Proteins of albumin- and IgG-depleted blood plasma from sedentary mice

Blood plasma was collected from sedentary adult mice that served as controls in a study of whether plasma from exercising mice carries factors that benefit the brain. Before label-free mass spectrometry, albumin and immunoglobulin G were removed with an immunoaffinity column, which lets less abundant plasma proteins be detected.

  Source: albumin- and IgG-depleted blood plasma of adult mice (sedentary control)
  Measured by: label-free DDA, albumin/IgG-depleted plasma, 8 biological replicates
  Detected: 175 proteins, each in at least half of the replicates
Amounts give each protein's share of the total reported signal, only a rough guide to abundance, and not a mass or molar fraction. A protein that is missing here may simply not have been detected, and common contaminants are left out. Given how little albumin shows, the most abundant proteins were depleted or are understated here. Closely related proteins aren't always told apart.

  Tf Serotransferrin [Q921I1]	9.1%
  Serpina1d Alpha-1-antitrypsin 1-4 [Q00897]	8.2%
  Fga Fibrinogen alpha chain [E9PV24]	7.3%
  Fgb Fibrinogen beta chain [Q8K0E8]	7.1%
  Serpina3k Serine protease inhibitor A3K [P07759]	6.3%
  Pzp Pregnancy zone protein [Q61838]	6.2%
  Fgg Fibrinogen gamma chain [Q8VCM7]	5.8%
  Serpina3c Serine protease inhibitor A3C [P29621]	5.3%
  Hpx Hemopexin [Q91X72]	3.4%
  Apoa1 Apolipoprotein A-I [Q00623]	3.1%
  Kng1 Kininogen-1 [O08677]	3%
  Fn1 Fibronectin [P11276]	2.8%
  Mug1 Murinoglobulin-1 [P28665]	2.6%
  Serpina1a Alpha-1-antitrypsin 1-1 [P07758]	2.3%
  Ces1c Carboxylesterase 1C [P23953]	2.3%
  Vtn Vitronectin [P29788]	1.7%
  Ahsg Alpha-2-HS-glycoprotein [P29699]	1.4%
  Serping1 Plasma protease C1 inhibitor [P97290]	1.3%
  C3 Complement C3 [P01027]	1.1%
  Orm1 Alpha-1-acid glycoprotein 1 [Q60590]	1.1%
  Hp Haptoglobin [Q61646]	0.91%
  Serpina1e Alpha-1-antitrypsin 1-5 [Q00898]	0.88%
  Itih2 Inter-alpha-trypsin inhibitor heavy chain H2 [Q61703]	0.88%
  Plg Plasminogen [P20918]	0.8%
  Serpinc1 Antithrombin-III [P32261]	0.76%
  Serpina10 Protein Z-dependent protease inhibitor [Q8R121]	0.67%
  Serpina1b Alpha-1-antitrypsin 1-2 [P22599]	0.54%
  F2 Prothrombin [P19221]	0.53%
  Orm2 Alpha-1-acid glycoprotein 2 [P07361]	0.49%
  Itih1 Inter-alpha-trypsin inhibitor heavy chain H1 [Q61702]	0.48%
  Serpina6 Corticosteroid-binding globulin [Q06770]	0.45%
  Gc Vitamin D-binding protein [P21614]	0.44%
  Cfi Complement factor I [Q61129]	0.4%
  Ambp Protein AMBP [Q07456]	0.4%
  Apoa4 Apolipoprotein A-IV [P06728]	0.39%
  Cp Ceruloplasmin [Q61147]	0.37%
  Alb Albumin [P07724]	0.36%
  Cpn2 Carboxypeptidase N subunit 2 [Q9DBB9]	0.35%
  Hrg Histidine-rich glycoprotein [Q9ESB3]	0.32%
  Ighm Immunoglobulin heavy constant mu [P01872]	0.31%
  Gsn Gelsolin [P13020]	0.29%
  F10 Coagulation factor X [O88947]	0.29%
  Cfd Complement factor D [P03953]	0.28%
  Itih3 Inter-alpha-trypsin inhibitor heavy chain H3 [Q61704]	0.28%
  Igfals Insulin-like growth factor-binding protein complex acid labile subunit [P70389]	0.28%
  Afm Afamin [O89020]	0.26%
  Clu Clusterin [Q06890]	0.25%
  Apoh Beta-2-glycoprotein 1 [Q01339]	0.23%
  Adipoq Adiponectin [Q60994]	0.22%
  Serpinf2 Alpha-2-antiplasmin [Q61247]	0.21%
  Lum Lumican [P51885]	0.18%
  Serpind1 Heparin cofactor 2 [P49182]	0.18%
  Apob Apolipoprotein B-100 [E9Q414]	0.17%
  C5 Complement C5 [P06684]	0.17%
  Hbb-b1 Hemoglobin subunit beta-1 [P02088]	0.16%
  Cfh Complement factor H [P06909]	0.16%
  Jchain Immunoglobulin J chain [P01592]	0.15%
  Cfb Complement factor B [P04186]	0.15%
  Hgfac Hepatocyte growth factor activator serine protease [Q9R098]	0.14%
  Mup2 Major urinary protein 2 [P11589]	0.14%
  Itih4 Inter alpha-trypsin inhibitor, heavy chain 4 [A6X935]	0.14%
  Il1rap Interleukin-1 receptor accessory protein [Q61730]	0.13%
  C9 Complement component C9 [P06683]	0.12%
  Inhca Inhibitor of carbonic anhydrase [Q9DBD0]	0.12%
  Apoe Apolipoprotein E [P08226]	0.12%
  Egfr Epidermal growth factor receptor [Q01279]	0.12%
  Hba Hemoglobin subunit alpha [P01942]	0.12%
  Klkb1 Plasma kallikrein [P26262]	0.11%
  Csf1r Macrophage colony-stimulating factor 1 receptor [P09581]	0.11%
  Ighg3 Ig gamma-3 chain C region [P03987]	0.1%
  Ighg2a Ig gamma-2A chain C region secreted form [P01864]	0.1%
  Actb Actin, cytoplasmic 1 [P60710]	0.096%
  Fetub Fetuin-B [Q9QXC1]	0.093%
  Pon1 Serum paraoxonase/arylesterase 1 [P52430]	0.092%
  C8b Complement component C8 beta chain [Q8BH35]	0.09%
  Ighg2b Immunoglobulin heavy constant gamma 2B [P01867]	0.088%
  C4b Complement C4-B [P01029]	0.083%
  Cpb2 Carboxypeptidase B2 [Q9JHH6]	0.083%
  C8a Complement component C8 alpha chain [Q8K182]	0.076%
  Apoc3 Apolipoprotein C-III [P33622]	0.072%
  F12 Coagulation factor XII [Q80YC5]	0.072%
  Pi16 Peptidase inhibitor 16 [Q9ET66]	0.069%
  Cd5l CD5 antigen-like [Q9QWK4]	0.062%
  Serpina3n Serine protease inhibitor A3N [Q91WP6]	0.059%
  Selenop Selenoprotein P [P70274]	0.057%
  Qsox1 Sulfhydryl oxidase 1 [Q8BND5]	0.052%
  C4bpa C4b-binding protein [P08607]	0.049%
  Gpld1 Phosphatidylinositol-glycan-specific phospholipase D [O70362]	0.048%
  C1ra Complement C1r-A subcomponent [Q8CG16]	0.045%
  H2-Q10 H-2 class I histocompatibility antigen, Q10 alpha chain [P01898]	0.045%
  Gpx3 Glutathione peroxidase 3 [P46412]	0.039%
  Ighg1 Ig gamma-1 chain C region, membrane-bound form [P01869]	0.039%
  Apom Apolipoprotein M [Q9Z1R3]	0.038%
  Lifr Leukemia inhibitory factor receptor [P42703]	0.037%
  Sparcl1 SPARC-like protein 1 [P70663]	0.036%
  C1s1 Complement C1s-1 subcomponent [Q8CG14]	0.035%
  Ecm1 Extracellular matrix protein 1 [Q61508]	0.034%
  Igkc Immunoglobulin kappa constant [P01837]	0.034%
  C8g Complement component C8 gamma chain [Q8VCG4]	0.031%
  Proz Vitamin K-dependent protein Z [Q9CQW3]	0.03%
  B2m Beta-2-microglobulin [P01887]	0.029%
  Habp2 Factor VII-activating protease [Q8K0D2]	0.026%
  Psma3 Proteasome subunit alpha type-3 [O70435]	0.025%
  Mbl2 Mannose-binding protein C [P41317]	0.023%
  IghmAC38.205.12 Ig heavy chain V region AC38 205.12 [P06330]	0.022%
  F13b Coagulation factor XIII B chain [Q07968]	0.02%
  Proc Vitamin K-dependent protein C [P33587]	0.02%
  Ifnar2 Interferon alpha/beta receptor 2 [O35664]	0.019%
  Sell L-selectin [P18337]	0.019%
  Apod Apolipoprotein D [P51910]	0.018%
  Serpina3m Serine protease inhibitor A3M [Q03734]	0.018%
  Mup3 Major urinary protein 3 [P04939]	0.017%
  Saa2 Serum amyloid A-2 protein [P05367]	0.015%
  Saa1 Serum amyloid A-1 protein [P05366]	0.015%
  Ttr Transthyretin [P07309]	0.014%
  F5 Coagulation factor V [O88783]	0.014%
  Agt Angiotensinogen [P11859]	0.013%
  Pglyrp2 N-acetylmuramoyl-L-alanine amidase [Q8VCS0]	0.012%
  Clec11a C-type lectin domain family 11 member A [O88200]	0.012%
  Saa4 Serum amyloid A-4 protein [P31532]	0.011%
  Mup20 Major urinary protein 20 [Q5FW60]	0.011%
  Azgp1 Zinc-alpha-2-glycoprotein [Q64726]	0.011%
  Ighv6-6 Ig heavy chain V-III region J606 [P01801]	0.0099%
  Ces1 Liver carboxylesterase 1 [Q8VCC2]	0.0093%
  Efemp1 EGF-containing fibulin-like extracellular matrix protein 1 [Q8BPB5]	0.0092%
  F9 Coagulation factor IX [P16294]	0.0084%
  Spp1 Osteopontin [P10923]	0.0082%
  Masp1 Mannan-binding lectin serine protease 1 [P98064]	0.0079%
  Fbln1 Fibulin-1 [Q08879]	0.0077%
  Hist1h2bp Histone H2B type 1-P [Q8CGP2]	0.0077%
  Thbs4 Thrombospondin-4 [Q9Z1T2]	0.0077%
  Spp2 Secreted phosphoprotein 24 [Q8K1I3]	0.0076%
  Cpn1 Carboxypeptidase N catalytic chain [Q9JJN5]	0.0073%
  Dspp Dentin sialophosphoprotein [P97399]	0.007%
  Lamp2 Lysosome-associated membrane glycoprotein 2 [P17047]	0.0067%
  Masp2 Mannan-binding lectin serine protease 2 [Q91WP0]	0.0067%
  Gp1ba Platelet glycoprotein Ib alpha chain [O35930]	0.0064%
  Ctsb Cathepsin B [P10605]	0.0063%
  Dkk3 Dickkopf-related protein 3 [Q9QUN9]	0.0062%
  Lcat Phosphatidylcholine-sterol acyltransferase [P16301]	0.006%
  Apcs Serum amyloid P-component [P12246]	0.0058%
  Flt4 Vascular endothelial growth factor receptor 3 [P35917]	0.0057%
  Hist2h2aa1 Histone H2A type 2-A [Q6GSS7]	0.0056%
  Ptprg Receptor-type tyrosine-protein phosphatase gamma [Q05909]	0.0056%
  Serpina7 Thyroxine-binding globulin [P61939]	0.0053%
  F13a1 Coagulation factor XIII A chain [Q8BH61]	0.0048%
  Mug2 Murinoglobulin-2 [P28666]	0.0046%
  Pltp Phospholipid transfer protein [P55065]	0.0044%
  Calr Calreticulin [P14211]	0.0043%
  Dpep2 Dipeptidase 2 [Q8C255]	0.0041%
  C2 Complement C2 [P21180]	0.004%
  Tfpi Tissue factor pathway inhibitor [O54819]	0.0038%
  H4c1 Histone H4 [P62806]	0.0037%
  Ce9 Ig kappa chain V-V region HP R16.7 [P01644]	0.0033%
  Rbp4 Retinol-binding protein 4 [Q00724]	0.0031%
  Umod Uromodulin [Q91X17]	0.0031%
  Mup11 Major urinary protein 11 [P04938]	0.003%
  Ca2 Carbonic anhydrase 2 [P00920]	0.003%
  Hsp90ab1 Heat shock protein HSP 90-beta [P11499]	0.003%
  Apoc2 Apolipoprotein C-II [Q05020]	0.0026%
  Hsp90b1 Endoplasmin [P08113]	0.0026%
  Icoslg ICOS ligand [Q9JHJ8]	0.0025%
  Plxdc2 Plexin domain-containing protein 2 [Q9DC11]	0.0025%
  Mertk Tyrosine-protein kinase Mer [Q60805]	0.0021%
  Hspa8 Heat shock cognate 71 kDa protein [P63017]	0.0015%
  Mbl1 Mannose-binding protein A [P39039]	0.0013%
  Igkv3-4 Ig kappa chain V-III region PC 7043 [P01665]	0.0013%, seen in 7 of 8
  Ces2e Pyrethroid hydrolase Ces2e [Q8BK48]	0.0013%
  Prdx2 Peroxiredoxin-2 [Q61171]	0.0012%
  Tnc Tenascin [Q80YX1]	0.00085%
  Vcam1 Vascular cell adhesion protein 1 [P29533]	0.0008%
  Vwf von Willebrand factor [Q8CIZ8]	0.00056%
  Creb3l3 Cyclic AMP-responsive element-binding protein 3-like protein 3 [Q91XE9]	0.00056%
  Jup Junction plakoglobin [Q02257]	0.00038%
  Serpinf1 Pigment epithelium-derived factor [P97298]	0.00034%, seen in 5 of 8

The most abundant proteins are classic liver-secreted plasma proteins: transferrin, several alpha-1-antitrypsin and serine protease inhibitor A3 paralogs, the three fibrinogen chains and pregnancy zone protein. Fibrinogen shows that this is plasma rather than serum. Albumin ranks far lower than it would in whole plasma because it was depleted, so its position reflects leftover protein after removal, not its natural level.